**dapB, 4-hydroxy-tetrahydrodipicolinate reductase in Proteus mirabilis [B4F2T9]**

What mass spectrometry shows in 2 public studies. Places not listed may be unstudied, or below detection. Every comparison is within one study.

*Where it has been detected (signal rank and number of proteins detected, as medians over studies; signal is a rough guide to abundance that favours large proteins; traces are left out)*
  biofilm (Proteus mirabilis with Enterococcus faecalis)	#990 of 5000 (1 study)
  biofilm (Proteus mirabilis with Escherichia coli)	#1100 of 5300 (1 study)
  biofilm (Proteus mirabilis with Escherichia coli with Enterococcus faecalis)	#1200 of 5700 (1 study)
  cultured cells	#900 of 1700 (1 study)